GLYMA_11G175200, Peptidyl-prolyl cis-trans isomerase, Glycine max [A0A0R0HSJ5]

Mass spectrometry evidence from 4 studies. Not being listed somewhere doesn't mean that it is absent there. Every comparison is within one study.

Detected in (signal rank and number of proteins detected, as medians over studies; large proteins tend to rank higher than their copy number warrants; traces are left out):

* tempeh (microbial community with Glycine max) [no. 380 of 1100 (1 study)]
* tofu [no. 490 of 1300 (1 study)]
* miso (microbial community with Glycine max) [no. 640 of 1200 (1 study)]
* radicle [no. 1300 of 3100 (1 study)]
* root [no. 2100 of 5500 (1 study)]
* leaf [no. 3300 of 7200 (1 study)]